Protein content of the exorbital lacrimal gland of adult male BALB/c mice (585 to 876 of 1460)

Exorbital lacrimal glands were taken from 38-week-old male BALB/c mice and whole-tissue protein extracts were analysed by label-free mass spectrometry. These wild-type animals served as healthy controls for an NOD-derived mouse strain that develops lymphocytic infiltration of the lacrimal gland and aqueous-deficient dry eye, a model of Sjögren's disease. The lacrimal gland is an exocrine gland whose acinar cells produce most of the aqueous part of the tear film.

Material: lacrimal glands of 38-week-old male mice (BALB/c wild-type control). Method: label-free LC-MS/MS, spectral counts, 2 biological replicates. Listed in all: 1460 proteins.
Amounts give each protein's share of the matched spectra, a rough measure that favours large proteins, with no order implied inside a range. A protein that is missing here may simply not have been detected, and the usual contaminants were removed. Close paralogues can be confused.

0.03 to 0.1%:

| gene | accession | protein |
| --- | --- | --- |
| Aars1 | Q8BGQ7 | Alanine--tRNA ligase, cytoplasmic |
| Abcf1 | Q6P542 | ATP-binding cassette sub-family F member 1 |
| Acadsb | Q9DBL1 | Short/branched chain specific acyl-CoA dehydrogenase, mitochondrial |
| Ace | P09470 | Angiotensin-converting enzyme |
| Actr2 | P61161 | Actin-related protein 2 |
| Adh5 | P28474 | Alcohol dehydrogenase class-3 |
| Ak2 | Q9WTP6 | Adenylate kinase 2, mitochondrial |
| Ak3 | Q9WTP7 | GTP:AMP phosphotransferase AK3, mitochondrial |
| Akr1a1 | Q9JII6 | Aldo-keto reductase family 1 member A1 |
| Anxa7 | Q07076 | Annexin A7 |
| Ap3d1 | O54774 | AP-3 complex subunit delta-1 |
| Arfgef3 | Q3UGY8 | Brefeldin A-inhibited guanine nucleotide-exchange protein 3 |
| Asph | Q8BSY0 | Aspartyl/asparaginyl beta-hydroxylase |
| Bckdhb | Q6P3A8 | 2-oxoisovalerate dehydrogenase subunit beta, mitochondrial |
| Cars1 | Q9ER72 | Cysteine--tRNA ligase, cytoplasmic |
| Cct3 | P80318 | T-complex protein 1 subunit gamma |
| Chst1 | Q9EQC0 | Carbohydrate sulfotransferase 1 |
| Cnpy2 | Q9QXT0 | Protein canopy homolog 2 |
| Coasy | Q9DBL7 | Bifunctional coenzyme A synthase |
| Copz1 | P61924 | Coatomer subunit zeta-1 |
| Cox5a | P12787 | Cytochrome c oxidase subunit 5A, mitochondrial |
| Creld2 | Q9CYA0 | Protein disulfide isomerase Creld2 |
| Dars1 | Q922B2 | Aspartate--tRNA ligase, cytoplasmic |
| Dlst | Q9D2G2 | Dihydrolipoyllysine-residue succinyltransferase component of 2-oxoglutarate dehydrogenase complex, mitochondrial |
| Dnajc1 | Q61712 | DnaJ homolog subfamily C member 1 |
| Dnase1 | P49183 | Deoxyribonuclease-1 |
| Dnpep | Q9Z2W0 | Aspartyl aminopeptidase |
| Dync1li1 | Q8R1Q8 | Cytoplasmic dynein 1 light intermediate chain 1 |
| Ecpas | Q6PDI5 | Proteasome adapter and scaffold protein ECM29 |
| Eif3i | Q9QZD9 | Eukaryotic translation initiation factor 3 subunit I |
| Eif4h | Q9WUK2 | Eukaryotic translation initiation factor 4H |
| Ezr | P26040 | Ezrin |
| Galnt3 | P70419 | Polypeptide N-acetylgalactosaminyltransferase 3 |
| Get3 | O54984 | ATPase GET3 |
| Glod4 | Q9CPV4 | Glyoxalase domain-containing protein 4 |
| Gmppa | Q922H4 | Mannose-1-phosphate guanylyltransferase regulatory subunit alpha |
| Gnas | Q6R0H7 | Guanine nucleotide-binding protein G(s) subunit alpha isoforms XLas |
| Golga2 | Q921M4 | Golgin subfamily A member 2 |
| Gsr | P47791 | Glutathione reductase, mitochondrial |
| Gstz1 | Q9WVL0 | Maleylacetoacetate isomerase |
| Hbb-b1 | P02088 | Hemoglobin subunit beta-1 |
| Hnrnpm | Q9D0E1 | Heterogeneous nuclear ribonucleoprotein M |
| Hspa1a | Q61696 | Heat shock 70 kDa protein 1A |
| Hspe1 | Q64433 | 10 kDa heat shock protein, mitochondrial |
| Krt7 | Q9DCV7 | Keratin, type II cytoskeletal 7 |
| Letm1 | Q9Z2I0 | Mitochondrial proton/calcium exchanger protein |
| Lima1 | Q9ERG0 | LIM domain and actin-binding protein 1 |
| Mpi | Q924M7 | Mannose-6-phosphate isomerase |
| Msn | P26041 | Moesin |
| Mtnd4 | P03911 | NADH-ubiquinone oxidoreductase chain 4 |
| Mtx2 | O88441 | Metaxin-2 |
| Naca | Q60817 | Nascent polypeptide-associated complex subunit alpha |
| Ncl | P09405 | Nucleolin |
| Nudt19 | P11930 | Acyl-coenzyme A diphosphatase NUDT19 |
| Pfas | Q5SUR0 | Phosphoribosylformylglycinamidine synthase |
| Pgls | Q9CQ60 | 6-phosphogluconolactonase |
| Ppp1ca | P62137 | Serine/threonine-protein phosphatase PP1-alpha catalytic subunit |
| Psma2 | P49722 | Proteasome subunit alpha type-2 |
| Psmb4 | P99026 | Proteasome subunit beta type-4 |
| Psmd11 | Q8BG32 | 26S proteasome non-ATPase regulatory subunit 11 |
| Psmd7 | P26516 | 26S proteasome non-ATPase regulatory subunit 7 |
| Pyroxd2 | Q3U4I7 | Pyridine nucleotide-disulfide oxidoreductase domain-containing protein 2 |
| Rad23b | P54728 | UV excision repair protein RAD23 homolog B |
| Rpl15 | Q9CZM2 | Large ribosomal subunit protein eL15 |
| Rpl18 | P35980 | Large ribosomal subunit protein eL18 |
| Rps10 | P63325 | Small ribosomal subunit protein eS10 |
| Rps2 | P25444 | Small ribosomal subunit protein uS5 |
| RTRAF | Q9CQE8 | RNA transcription, translation and transport factor protein |
| Sdf2l1 | Q9ESP1 | Stromal cell-derived factor 2-like protein 1 |
| Tmed4 | Q8R1V4 | Transmembrane emp24 domain-containing protein 4 |
| Tmt1a | Q1XG79 | UbiE1 |
| Tpt1 | P63028 | Translationally-controlled tumor protein |
| Tst | P52196 | Thiosulfate sulfurtransferase |
| Ube4a | E9Q735 | Ubiquitin conjugation factor E4 A |
| Vps35 | Q9EQH3 | Vacuolar protein sorting-associated protein 35 |
| Xpo1 | Q6P5F9 | Exportin-1 |
| Ywhag | P61982 | 14-3-3 protein gamma |

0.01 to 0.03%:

| symbol | protein id | description |
| --- | --- | --- |
| A0A097PUG4 | A0A097PUG4 | Anti-lox-1 15C4 light chain |
| Abcb6 | Q9DC29 | ATP-binding cassette sub-family B member 6 |
| Acad10 | Q8K370 | Acyl-CoA dehydrogenase family member 10 |
| Acad8 | Q9D7B6 | Isobutyryl-CoA dehydrogenase, mitochondrial |
| Acad9 | Q8JZN5 | Complex I assembly factor ACAD9, mitochondrial |
| Acadvl | P50544 | Very long-chain specific acyl-CoA dehydrogenase, mitochondrial |
| Acbd3 | Q8BMP6 | Golgi resident protein GCP60 |
| Agps | Q8C0I1 | Alkyldihydroxyacetonephosphate synthase, peroxisomal |
| Aldh5a1 | Q8BWF0 | Succinate-semialdehyde dehydrogenase, mitochondrial |
| Alg2 | Q9DBE8 | Alpha-1,3/1,6-mannosyltransferase ALG2 |
| Ap1g2 | O88512 | AP-1 complex subunit gamma-like 2 |
| Ap1m2 | Q9WVP1 | AP-1 complex subunit mu-2 |
| Arf5 | P84084 | ADP-ribosylation factor 5 |
| Arfgef2 | A2A5R2 | Brefeldin A-inhibited guanine nucleotide-exchange protein 2 |
| Arl8b | Q9CQW2 | ADP-ribosylation factor-like protein 8B |
| Atl2 | Q6PA06 | Atlastin-2 |
| Atp6v1a | P50516 | V-type proton ATPase catalytic subunit A |
| Atp9a | O70228 | Probable phospholipid-transporting ATPase IIA |
| Bcap31 | Q61335 | B-cell receptor-associated protein 31 |
| Bgn | P28653 | Biglycan |
| Bphl | Q8R164 | Serine hydrolase BPHL |
| Bpnt1 | Q9Z0S1 | 3'(2'),5'-bisphosphate nucleotidase 1 |
| Bzw1 | Q9CQC6 | eIF5-mimic protein 2 |
| C4b | P01029 | Complement C4-B |
| Ca2 | P00920 | Carbonic anhydrase 2 |
| Calm1 | P0DP26 | Calmodulin-1 |
| Capza1 | P47753 | F-actin-capping protein subunit alpha-1 |
| Capza2 | P47754 | F-actin-capping protein subunit alpha-2 |
| Ccdc47 | Q9D024 | PAT complex subunit CCDC47 |
| Cdh1 | P09803 | Cadherin-1 |
| Cenpv | Q9CXS4 | Centromere protein V |
| Cfl1 | P18760 | Cofilin-1 |
| Chdh | Q8BJ64 | Choline dehydrogenase, mitochondrial |
| Chid1 | Q922Q9 | Chitinase domain-containing protein 1 |
| Cisd2 | Q9CQB5 | CDGSH iron-sulfur domain-containing protein 2 |
| Clic4 | Q9QYB1 | Chloride intracellular channel protein 4 |
| Clybl | Q8R4N0 | Citramalyl-CoA lyase, mitochondrial |
| Cobll1 | Q3UMF0 | Cordon-bleu protein-like 1 |
| Cog7 | Q3UM29 | Conserved oligomeric Golgi complex subunit 7 |
| Cog8 | Q9JJA2 | Conserved oligomeric Golgi complex subunit 8 |
| Col6a6 | Q8C6K9 | Collagen alpha-6(VI) chain |
| Cpt1a | P97742 | Carnitine O-palmitoyltransferase 1, liver isoform |
| Crot | Q9DC50 | Peroxisomal carnitine O-octanoyltransferase |
| Cse1l | Q9ERK4 | Exportin-2 |
| Cycs | P62897 | Cytochrome c, somatic |
| Cyfip1 | Q7TMB8 | Cytoplasmic FMR1-interacting protein 1 |
| Ddb1 | Q3U1J4 | DNA damage-binding protein 1 |
| Ddi2 | A2ADY9 | Protein DDI1 homolog 2 |
| Ddx5 | Q61656 | Probable ATP-dependent RNA helicase DDX5 |
| Dhrs7 | Q9CXR1 | Dehydrogenase/reductase SDR family member 7 |
| Dlg1 | Q811D0 | Disks large homolog 1 |
| Dop1b | Q3UHQ6 | Protein DOP1B |
| Dpep1 | P31428 | Dipeptidase 1 |
| Dpm1 | O70152 | Dolichol-phosphate mannosyltransferase subunit 1 |
| Dstn | Q9R0P5 | Destrin |
| Ech1 | O35459 | Delta(3,5)-Delta(2,4)-dienoyl-CoA isomerase, mitochondrial |
| Echdc3 | Q9D7J9 | Enoyl-CoA hydratase domain-containing protein 3, mitochondrial |
| Eif2a | Q8BJW6 | Eukaryotic translation initiation factor 2A |
| Eif3g | Q9Z1D1 | Eukaryotic translation initiation factor 3 subunit G |
| Eif3j1 | Q3UGC7 | Eukaryotic translation initiation factor 3 subunit J-A |
| Eif3k | Q9DBZ5 | Eukaryotic translation initiation factor 3 subunit K |
| Eif4e | P63073 | Eukaryotic translation initiation factor 4E |
| Ephx2 | P34914 | Bifunctional epoxide hydrolase 2 |
| Ero1b | Q8R2E9 | ERO1-like protein beta |
| Esrp1 | Q3US41 | Epithelial splicing regulatory protein 1 |
| Faf2 | Q3TDN2 | FAS-associated factor 2 |
| Fndc3a | Q8BX90 | Fibronectin type-III domain-containing protein 3A |
| Fndc3b | Q6NWW9 | Fibronectin type III domain-containing protein 3B |
| Gak | Q99KY4 | Cyclin-G-associated kinase |
| Gart | Q64737 | Trifunctional purine biosynthetic protein adenosine-3 |
| Glg1 | Q61543 | Golgi apparatus protein 1 |
| Gnmt | Q9QXF8 | Glycine N-methyltransferase |
| Golph3 | Q9CRA5 | Golgi phosphoprotein 3 |
| Got1 | P05201 | Aspartate aminotransferase, cytoplasmic |
| Gpd2 | Q64521 | Glycerol-3-phosphate dehydrogenase, mitochondrial |
| Gspt1 | Q8R050 | Eukaryotic peptide chain release factor GTP-binding subunit ERF3A |
| Gstm1 | P10649 | Glutathione S-transferase Mu 1 |
| H1-0 | P10922 | Histone H1.0 |
| H1-4 | P43274 | Histone H1.4 |
| H3c1 | P68433 | Histone H3.1 |
| Hars1 | Q61035 | Histidine--tRNA ligase, cytoplasmic |
| Hint1 | P70349 | Adenosine 5'-monophosphoramidase HINT1 |
| Hnrnpab | Q99020 | Heterogeneous nuclear ribonucleoprotein A/B |
| Hnrnph1 | O35737 | Heterogeneous nuclear ribonucleoprotein H |
| Hsd17b8 | P50171 | (3R)-3-hydroxyacyl-CoA dehydrogenase |
| Ide | Q9JHR7 | Insulin-degrading enzyme |
| Isoc2a | P85094 | Isochorismatase domain-containing protein 2A |
| Itpr3 | P70227 | Inositol 1,4,5-trisphosphate-gated calcium channel ITPR3 |
| Khsrp | Q3U0V1 | Far upstream element-binding protein 2 |
| Kif13b | A0A286YCV9 | Kinesin family member 13B |
| Kyat1 | Q8BTY1 | Kynurenine--oxoglutarate transaminase 1 |
| Lama4 | P97927 | Laminin subunit alpha-4 |
| Lamb1 | P02469 | Laminin subunit beta-1 |
| Lmnb2 | P21619 | Lamin-B2 |
| Lrrc26 | Q91W20 | Leucine-rich repeat-containing protein 26 |
| Lrrfip1 | Q3UZ39 | Leucine-rich repeat flightless-interacting protein 1 |
| Mcts1 | Q9DB27 | Malignant T-cell-amplified sequence 1 |
| Mecr | Q9DCS3 | Enoyl-[acyl-carrier-protein] reductase, mitochondrial |
| Mfge8 | P21956 | Lactadherin |
| Mlec | Q6ZQI3 | Malectin |
| Mlph | Q91V27 | Melanophilin |
| Mms19 | Q9D071 | MMS19 nucleotide excision repair protein homolog |
| Mpst | Q99J99 | 3-mercaptopyruvate sulfurtransferase |
| Mtdh | Q80WJ7 | Protein LYRIC |
| Mthfd1 | Q922D8 | C-1-tetrahydrofolate synthase, cytoplasmic |
| Mydgf | Q9CPT4 | Myeloid-derived growth factor |
| Myh14 | Q6URW6 | Myosin-14 |
| Myl6 | Q60605 | Myosin light polypeptide 6 |
| Myo5c | E9Q1F5 | Unconventional myosin-Va |
| Nap1l1 | P28656 | Nucleosome assembly protein 1-like 1 |
| Napa | Q9DB05 | Alpha-soluble NSF attachment protein |
| Naprt | Q8CC86 | Nicotinate phosphoribosyltransferase |
| Ncln | Q8VCM8 | BOS complex subunit NCLN |
| Ndufb10 | Q9DCS9 | NADH dehydrogenase [ubiquinone] 1 beta subcomplex subunit 10 |
| Nedd4 | P46935 | E3 ubiquitin-protein ligase NEDD4 |
| Niban2 | Q8R1F1 | Protein Niban 2 |
| Nid1 | P10493 | Nidogen-1 |
| Nipsnap2 | O55126 | Protein NipSnap homolog 2 |
| Nme1 | P15532 | Nucleoside diphosphate kinase A |
| Nomo1 | Q6GQT9 | BOS complex subunit NOMO1 |
| Nop58 | Q6DFW4 | Nucleolar protein 58 |
| Npepps | Q11011 | Puromycin-sensitive aminopeptidase |
| Nt5c2 | Q3V1L4 | Cytosolic purine 5'-nucleotidase |
| Numa1 | E9Q7G0 | Nuclear mitotic apparatus protein 1 |
| Ola1 | Q9CZ30 | Obg-like ATPase 1 |
| Opa1 | P58281 | Dynamin-like GTPase OPA1, mitochondrial |
| P2rx4 | Q9JJX6 | P2X purinoceptor 4 |
| Parp1 | P11103 | Poly [ADP-ribose] polymerase 1 |
| Pcbp2 | Q61990 | Poly(rC)-binding protein 2 |
| Pcyox1 | Q9CQF9 | Prenylcysteine oxidase 1 |
| Pdlim1 | O70400 | PDZ and LIM domain protein 1 |
| Pgm3 | Q9CYR6 | Phosphoacetylglucosamine mutase |
| Pgp | Q8CHP8 | Glycerol-3-phosphate phosphatase |
| Plaa | P27612 | Phospholipase A-2-activating protein |
| Ppa1 | Q9D819 | Inorganic pyrophosphatase |
| Ppp1r7 | Q3UM45 | Protein phosphatase 1 regulatory subunit 7 |
| Psma1 | Q9R1P4 | Proteasome subunit alpha type-1 |
| Psma4 | Q9R1P0 | Proteasome subunit alpha type-4 |
| Psma6 | Q9QUM9 | Proteasome subunit alpha type-6 |
| Psmb5 | O55234 | Proteasome subunit beta type-5 |
| Psmb6 | Q60692 | Proteasome subunit beta type-6 |
| Psmc1 | P62192 | 26S proteasome regulatory subunit 4 |
| Psmc6 | P62334 | 26S proteasome regulatory subunit 10B |
| Psmd14 | O35593 | 26S proteasome non-ATPase regulatory subunit 14 |
| Psmd6 | Q99JI4 | 26S proteasome non-ATPase regulatory subunit 6 |
| Pycard | Q9EPB4 | Apoptosis-associated speck-like protein containing a CARD |
| Pycr2 | Q922Q4 | Pyrroline-5-carboxylate reductase 2 |
| Pycr3 | Q9DCC4 | Pyrroline-5-carboxylate reductase 3 |
| Q8BZ07 | Q8BZ07 | Signal recognition particle 19 kDa protein |
| Qdpr | Q8BVI4 | Dihydropteridine reductase |
| Rab11b | P46638 | Ras-related protein Rab-11B |
| Rab27b | Q99P58 | Ras-related protein Rab-27B |
| Rbm3 | O89086 | RNA-binding protein 3 |
| Rbm47 | Q91WT8 | RNA-binding protein 47 |
| Rcn1 | Q05186 | Reticulocalbin-1 |
| Rnpep | Q8VCT3 | Aminopeptidase B |
| Rpl10 | Q6ZWV3 | Large ribosomal subunit protein uL16 |
| Rpl13 | P47963 | Large ribosomal subunit protein eL13 |
| Rpl17 | Q9CPR4 | Large ribosomal subunit protein uL22 |
| Rpl26 | P61255 | Large ribosomal subunit protein uL24 |
| Rpl5 | P47962 | Large ribosomal subunit protein uL18 |
| Rpl7a | P12970 | Large ribosomal subunit protein eL8 |
| Rps13 | P62301 | Small ribosomal subunit protein uS15 |
| Rps18 | P62270 | Small ribosomal subunit protein uS13 |
| Rps20 | P60867 | Small ribosomal subunit protein uS10 |
| Rps26 | P62855 | Small ribosomal subunit protein eS26 |
| Rps27l | Q6ZWY3 | Small ribosomal subunit protein eS27-like |
| Rps7 | P62082 | Small ribosomal subunit protein eS7 |
| Rtn3 | Q9ES97 | Reticulon-3 |
| Samhd1 | Q60710 | Deoxynucleoside triphosphate triphosphohydrolase SAMHD1 |
| Sec24a | Q3U2P1 | Protein transport protein Sec24A |
| Sec61b | Q9CQS8 | Protein transport protein Sec61 subunit beta |
| Sec61g | P60060 | Protein transport protein Sec61 subunit gamma |
| Selenof | Q9ERR7 | Selenoprotein F |
| Serbp1 | Q9CY58 | SERPINE1 mRNA-binding protein 1 |
| Slc25a13 | Q9QXX4 | Electrogenic aspartate/glutamate antiporter SLC25A13, mitochondrial |
| Slc25a35 | Q5SWT3 | Solute carrier family 25 member 35 |
| Spr | Q64105 | Sepiapterin reductase |
| Sqor | Q9R112 | Sulfide:quinone oxidoreductase, mitochondrial |
| Srsf1 | Q6PDM2 | Serine/arginine-rich splicing factor 1 |
| St13 | Q99L47 | Hsc70-interacting protein |
| St6galnac2 | P70277 | Alpha-N-acetylgalactosaminide alpha-2,6-sialyltransferase 2 |
| Stard10 | Q9JMD3 | START domain-containing protein 10 |
| Stip1 | Q60864 | Stress-induced-phosphoprotein 1 |
| Stoml2 | Q99JB2 | Stomatin-like protein 2, mitochondrial |
| Suox | Q8R086 | Sulfite oxidase, mitochondrial |
| Tardbp | Q921F2 | TAR DNA-binding protein 43 |
| Tbl2 | Q9R099 | Transducin beta-like protein 2 |
| Tchh | A0A0B4J1F9 | Trichohyalin |
| Tcn2 | O88968 | Transcobalamin-2 |
| Tcp1 | P11983 | T-complex protein 1 subunit alpha |
| Tfrc | Q62351 | Transferrin receptor protein 1 |
| Tm9sf2 | P58021 | Transmembrane 9 superfamily member 2 |
| Tmco1 | Q921L3 | Calcium load-activated calcium channel |
| Tmem109 | Q3UBX0 | Voltage-gated monoatomic cation channel TMEM109 |
| Tmem165 | P52875 | Putative divalent cation/proton antiporter TMEM165 |
| Tmod3 | Q9JHJ0 | Tropomodulin-3 |
| Tpd52l2 | Q9CYZ2 | Tumor protein D54 |
| Trap1 | Q9CQN1 | Heat shock protein 75 kDa, mitochondrial |
| Trim25 | Q61510 | E3 ubiquitin/ISG15 ligase TRIM25 |
| Tuba1b | P05213 | Tubulin alpha-1B chain |
| Tuba4a | P68368 | Tubulin alpha-4A chain |
| Ube2n | P61089 | Ubiquitin-conjugating enzyme E2 N |
| Ubr4 | A2AN08 | E3 ubiquitin-protein ligase UBR4 |
| Ubxn1 | Q922Y1 | UBX domain-containing protein 1 |
| Ufc1 | Q9CR09 | Ubiquitin-fold modifier-conjugating enzyme 1 |
| Ufsp2 | Q99K23 | Ufm1-specific protease 2 |
| Upf1 | Q9EPU0 | Regulator of nonsense transcripts 1 |
| Uqcrfs1 | Q9CR68 | Cytochrome b-c1 complex subunit Rieske, mitochondrial |
| Usp14 | Q9JMA1 | Ubiquitin carboxyl-terminal hydrolase 14 |
| Usp5 | P56399 | Ubiquitin carboxyl-terminal hydrolase 5 |
| Vapb | Q9QY76 | Vesicle-associated membrane protein-associated protein B |
| Wars1 | P32921 | Tryptophan--tRNA ligase, cytoplasmic |
| Xpnpep1 | Q6P1B1 | Xaa-Pro aminopeptidase 1 |
| Zw10 | O54692 | Centromere/kinetochore protein zw10 homolog |